# ompQ, Outer membrane porin protein OmpQ in Bordetella pertussis

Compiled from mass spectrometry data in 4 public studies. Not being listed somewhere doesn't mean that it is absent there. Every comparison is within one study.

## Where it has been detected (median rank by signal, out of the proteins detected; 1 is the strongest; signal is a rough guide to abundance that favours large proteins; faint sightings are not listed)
- cultured cells	rank 390 of 1500 (3 studies, 340 to 410)

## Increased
- iron-depleted vs iron-replete medium, wild type [Bordetella pertussis Tohama I cultured in Steiner-Scholte medium]: 2.2x (n=4)

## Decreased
- JN1 rplN 5'-UTR mutant vs wild type [TCA-precipitated culture supernatant of Bordetella pertussis Tohama I grown in Stainer-Scholte medium]: quantified only in Wild type (n=3)
- 50 mM MgSO4 modulating conditions vs non-modulating conditions, in wild type [Bordetella pertussis Tohama I cells grown in Stainer-Scholte medium]: 3.3x (n=5)